Zea mays LOC100273396 Actin-7

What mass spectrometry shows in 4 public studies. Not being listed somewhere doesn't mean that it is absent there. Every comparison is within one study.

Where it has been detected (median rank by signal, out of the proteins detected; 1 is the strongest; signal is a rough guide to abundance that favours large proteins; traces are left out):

- root | no. 140 of 1000 (3 studies, 120 to 430)
- leaf | no. 550 of 1400 (2 studies, 440 to 660)

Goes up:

- water stress vs well-watered [leaves of drought-sensitive popcorn inbred line L61 (Zea mays var. everta)]: quantified only in sensitive stressed (n=3)
- low nitrogen (10% N) vs high nitrogen (100% N) [leaves of popcorn inbred line P2 (high nitrogen use efficiency) at V6 stage]: 2.8x (n=3)
- low nitrogen (10% N) vs high nitrogen (100% N) [leaves of popcorn inbred line L80 (low nitrogen use efficiency) at V6 stage]: 1.7x (n=3)

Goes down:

- PEG osmotic stress vs control in tolerant line [leaves of popcorn maize seedlings of the osmotic-tolerant inbred line 1824-2]: 3.2x (n=3)
- PEG osmotic stress vs control in sensitive line [roots of popcorn maize seedlings of the osmotic-sensitive inbred line 1877-3]: 1.8x (n=3)